## Arabidopsis thaliana At2g20930 (AT2G20930 protein)

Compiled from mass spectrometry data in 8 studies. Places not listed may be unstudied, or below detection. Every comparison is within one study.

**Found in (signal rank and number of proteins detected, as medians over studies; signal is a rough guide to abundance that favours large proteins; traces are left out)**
- whole plant; no. 3500 of 7700 (2 studies, 2200 to 4900)
- seedling; no. 3600 of 6200 (2 studies, 3300 to 4000)
- root; no. 4100 of 7600 (3 studies, 3800 to 4800)

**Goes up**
- pNHP1 line vs wild type, in leaves of 28-day-old Arabidopsis thaliana plants: 2.2× (n=3)
- pNHP2 line vs wild type, in leaves of 28-day-old Arabidopsis thaliana plants: 2.7× (n=3)

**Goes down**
- carbon starvation vs control with carbon, in atg5 knockout, in Arabidopsis thaliana plants: 1.7× (n=4)
- carbon starvation vs control with carbon, in atg7 knockout, in Arabidopsis thaliana plants: 1.8× (n=4)
- nitrogen starvation vs control with nitrogen, in atg7 knockout, in Arabidopsis thaliana plants: 1.8× (n=4)
- carbon starvation vs control with carbon, in atg8 nine-gene mutant, in Arabidopsis thaliana plants: 1.5× (n=4)